ints-8 (INTegrator complex Subunit homolog), Caenorhabditis elegans

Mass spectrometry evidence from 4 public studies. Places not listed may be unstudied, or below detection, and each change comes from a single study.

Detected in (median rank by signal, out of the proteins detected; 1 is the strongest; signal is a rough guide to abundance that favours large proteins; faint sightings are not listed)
whole animal — no. 3200 of 5200 (2 studies, 3000 to 3500)

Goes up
day 6 vs day 0, wild type, in insoluble protein aggregates from Caenorhabditis elegans: 1.8× (n=3)

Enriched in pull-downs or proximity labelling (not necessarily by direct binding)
Hsp16.2 pull-down vs pre-immune serum control, at 20 °C, in antiserum co-immunoprecipitations from lysate of mixed-stage Caenorhabditis elegans worms: 2.5× (n=3)